# Macaca mulatta WIPF3, WAS/WASL interacting protein family member 3

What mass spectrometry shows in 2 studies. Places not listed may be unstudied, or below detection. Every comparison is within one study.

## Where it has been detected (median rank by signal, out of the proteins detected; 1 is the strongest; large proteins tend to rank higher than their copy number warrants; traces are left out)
- hippocampus | rank 1100 of 5800 (1 study)
- frontal pole | rank 2500 of 6000 (1 study)
- superior temporal gyrus | rank 2700 of 6000 (1 study)
- hypothalamus | rank 3100 of 6100 (1 study)
- supramarginal gyrus | rank 3800 of 6200 (1 study)

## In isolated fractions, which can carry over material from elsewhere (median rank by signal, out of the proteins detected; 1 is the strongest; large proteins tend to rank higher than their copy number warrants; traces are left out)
- prefrontal cortex, heat-stable fraction | rank 180 of 1200 (1 study)